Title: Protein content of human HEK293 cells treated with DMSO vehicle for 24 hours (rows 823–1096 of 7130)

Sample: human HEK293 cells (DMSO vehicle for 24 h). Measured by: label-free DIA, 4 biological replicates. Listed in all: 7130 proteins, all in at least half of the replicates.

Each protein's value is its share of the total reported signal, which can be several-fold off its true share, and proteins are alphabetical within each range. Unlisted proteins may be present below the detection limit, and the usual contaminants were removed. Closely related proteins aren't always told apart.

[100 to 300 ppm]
gene	protein_name
AAMP	Angio-associated migratory cell protein
ABCF1	ATP-binding cassette sub-family F member 1
ABCF2	ATP-binding cassette sub-family F member 2
ABHD14B	Putative protein-lysine deacylase ABHD14B
ACBD6	Acyl-CoA-binding domain-containing protein 6
ACSL3	Fatty acid CoA ligase Acsl3
ADD2	Beta-adducin
ADISSP	Adipose-secreted signaling protein
ADK	Adenosine kinase
ADO	2-aminoethanethiol dioxygenase
ADRM1	Proteasomal ubiquitin receptor ADRM1
AGK	Acylglycerol kinase, mitochondrial
AK4	Adenylate kinase 4, mitochondrial
ANXA7	Annexin A7
AP2M1	AP-2 complex subunit mu
APMAP	Adipocyte plasma membrane-associated protein
ARL1	ADP-ribosylation factor-like protein 1
ARPC1A	Actin-related protein 2/3 complex subunit 1A
ARPC2	Actin-related protein 2/3 complex subunit 2
ARPC4	Actin-related protein 2/3 complex subunit 4
ARPC5	Actin-related protein 2/3 complex subunit 5
ATG3	Ubiquitin-like-conjugating enzyme ATG3
ATP5MJ	ATP synthase F(0) complex subunit j, mitochondrial
ATP6V1A	V-type proton ATPase catalytic subunit A
ATXN10	Ataxin-10
ATXN2L	Ataxin-2-like protein
BAG6	Large proline-rich protein BAG6
BTF3L4	Transcription factor BTF3 homolog 4
C2CD5	C2 domain-containing protein 5
CAD	Multifunctional protein CAD
CCAR1	Cell division cycle and apoptosis regulator protein 1
CCDC124	Coiled-coil domain-containing protein 124
CD2AP	CD2-associated protein
CDC42	Cell division control protein 42 homolog
CELF1	CUGBP Elav-like family member 1
CFAP20	Cilia- and flagella-associated protein 20
CFL2	Cofilin-2
CHD4/CHD5	Chromodomain-helicase-DNA-binding protein 4
CHMP1A	Charged multivesicular body protein 1a
CHMP5	Charged multivesicular body protein 5
CNBP	CCHC-type zinc finger nucleic acid binding protein
CNN3	Calponin-3
CNOT1	CCR4-NOT transcription complex subunit 1
COPB1	Coatomer subunit beta
COPG1/COPG2	Coatomer subunit gamma-1
COPS6	COP9 signalosome complex subunit 6
COPZ1	Coatomer subunit zeta-1
CORO1C	Coronin-1C
COX5A	Cytochrome c oxidase subunit 5A, mitochondrial
COX5B	Cytochrome c oxidase subunit 5B, mitochondrial
COX6B1	Cytochrome c oxidase subunit 6B1
CPOX	Oxygen-dependent coproporphyrinogen-III oxidase, mitochondrial
CPSF7	Cleavage and polyadenylation specificity factor subunit 7
CSK	Tyrosine-protein kinase CSK
CSNK2B	Casein kinase II subunit beta
CTTNBP2NL	CTTNBP2 N-terminal-like protein
CYB5B	Cytochrome b5 type B
DARS2	Aspartate--tRNA ligase, mitochondrial
DCTN2	Dynactin subunit 2
DCXR	L-xylulose reductase
DDX42	ATP-dependent RNA helicase DDX42
DDX46	Probable ATP-dependent RNA helicase DDX46
DDX49	Probable ATP-dependent RNA helicase DDX49
DHFR	Dihydrofolate reductase
DNAJA2	DnaJ homolog subfamily A member 2
DNM1L	Dynamin-1-like protein
DNM3/DNM2	Dynamin-3
DRG1	Developmentally-regulated GTP-binding protein 1
EBP	3-beta-hydroxysteroid-Delta(8),Delta(7)-isomerase
EIF1B/EIF1	Eukaryotic translation initiation factor 1b
EIF3J	Eukaryotic translation initiation factor 3 subunit J
EIF4A2	Eukaryotic initiation factor 4A-II
EIF5B	Eukaryotic translation initiation factor 5B
ELOC	Elongin-C
EMC6	ER membrane protein complex subunit 6
EMG1	Ribosomal RNA small subunit methyltransferase NEP1
ENY2	Transcription and mRNA export factor ENY2
EPHX1	Epoxide hydrolase 1
ERO1A	ERO1-like protein alpha
ETFDH	Electron transfer flavoprotein-ubiquinone oxidoreductase, mitochondrial
FAM50A	Protein FAM50A
FARSB	Phenylalanine--tRNA ligase beta subunit
FDFT1	Squalene synthase
GCLM	Glutamate--cysteine ligase regulatory subunit
GCN1	Stalled ribosome sensor GCN1
GDI1	Rab GDP dissociation inhibitor alpha
GFM1	Elongation factor G, mitochondrial
GFPT1	Glutamine--fructose-6-phosphate aminotransferase [isomerizing] 1
GGCT	Gamma-glutamylcyclotransferase
GMFB	Glia maturation factor beta
GPS1	COP9 signalosome complex subunit 1
GRHPR	Glyoxylate reductase/hydroxypyruvate reductase
GSS	Glutathione synthetase
H2AC6/H2AC25/H2AC18/…	Histone H2A type 1-C
HCCS	Holocytochrome c-type synthase
HCFC1	Host cell factor 1
HDHD5	Haloacid dehalogenase-like hydrolase domain-containing 5
HEBP1	Heme-binding protein 1
HECTD1	E3 ubiquitin-protein ligase HECTD1
HK2	Hexokinase-2
HMGA2	High mobility group protein HMGI-C
HMGN1	Non-histone chromosomal protein HMG-14
HMOX2	Heme oxygenase 2
HNRNPUL1	Heterogeneous nuclear ribonucleoprotein U-like protein 1
HSPA4L	Heat shock 70 kDa protein 4L
HSPBP1	Hsp70-binding protein 1
HYOU1	Hypoxia up-regulated protein 1
IDE	Insulin-degrading enzyme
IDI1	Isopentenyl-diphosphate Delta-isomerase 1
IMMT	MICOS complex subunit MIC60
IMPA1	Inositol monophosphatase 1
IQGAP1	Ras GTPase-activating-like protein IQGAP1
IRS4	Insulin receptor substrate 4
JPT1	Jupiter microtubule associated homolog 1
JPT2	Jupiter microtubule associated homolog 2
KIFBP	KIF-binding protein
KPNA4	Importin subunit alpha-3
LARS1	Leucine--tRNA ligase, cytoplasmic
LETM1	Mitochondrial proton/calcium exchanger protein
LMAN1	Protein ERGIC-53
LMNB2	Lamin-B2
LRRC47	Leucine-rich repeat-containing protein 47
LSM6	U6 snRNA-associated Sm-like protein LSm6
MAGED2	Melanoma-associated antigen D2
MAP2K2/MAP2K1	Dual specificity mitogen-activated protein kinase kinase 2
MAPK14	Mitogen-activated protein kinase 14
MPI	Mannose-6-phosphate isomerase
MRPS27	Small ribosomal subunit protein mS27
MSH6	DNA mismatch repair protein Msh6
MTA2	Metastasis-associated protein MTA2
MTCH2	Mitochondrial carrier homolog 2
MTDH	Protein LYRIC
MTHFD2/MTHFD2L	Bifunctional methylenetetrahydrofolate dehydrogenase/cyclohydrolase, mitochondrial
NAA50	N-alpha-acetyltransferase 50
NCAPD2	Condensin complex subunit 1
NCBP2	Nuclear cap-binding protein subunit 2
NDUFA13	NADH dehydrogenase [ubiquinone] 1 alpha subcomplex subunit 13
NDUFS6	NADH dehydrogenase [ubiquinone] iron-sulfur protein 6, mitochondrial
NHERF1	Na(+)/H(+) exchange regulatory cofactor NHE-RF1
NHLRC2	NHL repeat-containing protein 2
NSDHL	Sterol-4-alpha-carboxylate 3-dehydrogenase, decarboxylating
NSFL1C	NSFL1 cofactor p47
NUDCD2	NudC domain-containing protein 2
ORC4	Origin recognition complex subunit 4
PAFAH1B1	Platelet-activating factor acetylhydrolase IB subunit beta
PAFAH1B3	Platelet-activating factor acetylhydrolase IB subunit alpha1
PBDC1	Protein PBDC1
PCBD1	Pterin-4-alpha-carbinolamine dehydratase
PCNP	PEST proteolytic signal-containing nuclear protein
PDAP1	28 kDa heat- and acid-stable phosphoprotein
PDCD10	Programmed cell death protein 10
PDIA5	Protein disulfide-isomerase A5
PFDN6	Prefoldin subunit 6
PGM1	Phosphoglucomutase-1
PGM3	Phosphoacetylglucosamine mutase
PGRMC2	Membrane-associated progesterone receptor component 2
PHF10	PHD finger protein 10
PIN1	Peptidyl-prolyl cis-trans isomerase NIMA-interacting 1
PMPCB	Mitochondrial-processing peptidase subunit beta
PNN	Pinin
POGLUT3	Protein O-glucosyltransferase 3
POLE3	DNA polymerase epsilon subunit 3
POR	NADPH--cytochrome P450 reductase
PPA2	Inorganic pyrophosphatase 2, mitochondrial
PPID	Peptidyl-prolyl cis-trans isomerase D
PPP1CB	Serine/threonine-protein phosphatase PP1-beta catalytic subunit
PPP1CC	Serine/threonine-protein phosphatase PP1-gamma catalytic subunit
PPP1R14B	Protein phosphatase 1 regulatory subunit 14B
PPP3CA/PPP3CB/PPP3CC	Protein phosphatase 3 catalytic subunit alpha
PPP4C	Serine/threonine-protein phosphatase 4 catalytic subunit
PREP	Prolyl endopeptidase
PRKAR2A	cAMP-dependent protein kinase type II-alpha regulatory subunit
PSMB1	Proteasome subunit beta type-1
PSMB3	Proteasome subunit beta type-3
PSMB5	Proteasome subunit beta type-5
PSMB7	Proteasome subunit beta type-7
PSMC3	26S proteasome regulatory subunit 6A
PSMC5	26S proteasome regulatory subunit 8
PSMC6	26S proteasome regulatory subunit 10B
PSMD1	26S proteasome non-ATPase regulatory subunit 1
PSMD10	26S proteasome non-ATPase regulatory subunit 10
PSMD12	26S proteasome non-ATPase regulatory subunit 12
PSMD2	26S proteasome non-ATPase regulatory subunit 2
PSMD3	26S proteasome non-ATPase regulatory subunit 3
PSMD6	26S proteasome non-ATPase regulatory subunit 6
PTPA	Serine/threonine-protein phosphatase 2A activator
PTPN11	Tyrosine-protein phosphatase non-receptor type 11
PYCR1	Pyrroline-5-carboxylate reductase 1, mitochondrial
QKI	KH domain-containing RNA-binding protein QKI
RABGGTB	Geranylgeranyl transferase type-2 subunit beta
RAI14	Ankycorbin
RBM25	RNA-binding protein 25
RBM26	RNA-binding protein 26
RBM3	RNA-binding protein 3
RCC1L	RCC1-like G exchanging factor-like protein
REXO2	Oligoribonuclease, mitochondrial
RFC2	Replication factor C subunit 2
RHEB	GTP-binding protein Rheb
RPL18A	Large ribosomal subunit protein eL20
RPL35A	Large ribosomal subunit protein eL33
RPS26/RPS26P11	Small ribosomal subunit protein eS26
RRM1	Ribonucleoside-diphosphate reductase large subunit
RRP1B	Ribosomal RNA processing protein 1 homolog B
RSL1D1	Ribosomal L1 domain-containing protein 1
RTRAF	RNA transcription, translation and transport factor protein
SAAL1	Protein SAAL1
SAE1	SUMO-activating enzyme subunit 1
SAFB	Scaffold attachment factor B1
SAMM50	Sorting and assembly machinery component 50 homolog
SART3	Spliceosome associated factor 3, U4/U6 recycling protein
SCAMP3	Secretory carrier-associated membrane protein 3
SCD	Stearoyl-CoA desaturase
SF1	Splicing factor 1
SF3A3	Splicing factor 3A subunit 3
SGTA	Small glutamine-rich tetratricopeptide repeat-containing protein alpha
SH3BGRL	Adapter SH3BGRL
SKIC8	Superkiller complex protein 8
SLC16A1	Monocarboxylate transporter 1
SLC25A22	Mitochondrial glutamate carrier 1
SLC25A24	Mitochondrial adenyl nucleotide antiporter SLC25A24
SMC1A	Structural maintenance of chromosomes protein 1A
SMC2	Structural maintenance of chromosomes protein 2
SNRNP200	U5 small nuclear ribonucleoprotein 200 kDa helicase
SNX12	Sorting nexin-12
SPCS2	Signal peptidase complex subunit 2
SPCS3	Signal peptidase complex subunit 3
SRSF10	Serine/arginine-rich splicing factor 10
SRSF5	Serine/arginine-rich splicing factor 5
SSR4	Translocon-associated protein subunit delta
STRBP	Spermatid perinuclear RNA-binding protein
STUB1	E3 ubiquitin-protein ligase CHIP
SUCLA2	Succinate--CoA ligase [ADP-forming] subunit beta, mitochondrial
SYNGR2	Synaptogyrin-2
SYPL1	Synaptophysin-like protein 1
TCERG1	Transcription elongation regulator 1
TFRC	Transferrin receptor protein 1
THRAP3	Thyroid hormone receptor-associated protein 3
TIGAR	Fructose-2,6-bisphosphatase TIGAR
TIMM44	Mitochondrial import inner membrane translocase subunit TIM44
TIPRL	TIP41-like protein
TM9SF3	Transmembrane 9 superfamily member 3
TMEM97	Sigma intracellular receptor 2
TOMM34	Mitochondrial import receptor subunit TOM34
TOMM40	Mitochondrial import receptor subunit TOM40 homolog
TRAPPC3	Trafficking protein particle complex subunit 3
TRMT10C	tRNA methyltransferase 10 homolog C
TRMT112	Multifunctional methyltransferase subunit TRM112-like protein
TSFM	Elongation factor Ts, mitochondrial
TST	Thiosulfate sulfurtransferase
TTC1	Tetratricopeptide repeat protein 1
TXLNA	Alpha-taxilin
UAP1	UDP-N-acetylhexosamine pyrophosphorylase
UBE2E2	Ubiquitin-conjugating enzyme E2 E2
UBE4B	Ubiquitin conjugation factor E4 B
UCHL5	Ubiquitin carboxyl-terminal hydrolase isozyme L5
UCK2/UCK1	Uridine-cytidine kinase 2
UFD1	Ubiquitin recognition factor in ER-associated degradation protein 1
UMPS	Uridine 5'-monophosphate synthase
UPF1	Regulator of nonsense transcripts 1
UQCR10	Cytochrome b-c1 complex subunit 9
UQCRQ	Cytochrome b-c1 complex subunit 8
USO1	General vesicular transport factor p115
USP7	Ubiquitin carboxyl-terminal hydrolase 7
VARS1	Valine--tRNA ligase
VPS11	Vacuolar protein sorting-associated protein 11 homolog
VPS29	Vacuolar protein sorting-associated protein 29
VPS4A	Vacuolar protein sorting-associated protein 4A
WBP11	WW domain-binding protein 11
WDTC1	WD and tetratricopeptide repeats protein 1
XPO5	Exportin-5
YME1L1	ATP-dependent zinc metalloprotease YME1L1
YTHDF2	YTH domain-containing family protein 2
ZC3H15	Zinc finger CCCH domain-containing protein 15
ZMPSTE24	CAAX prenyl protease 1 homolog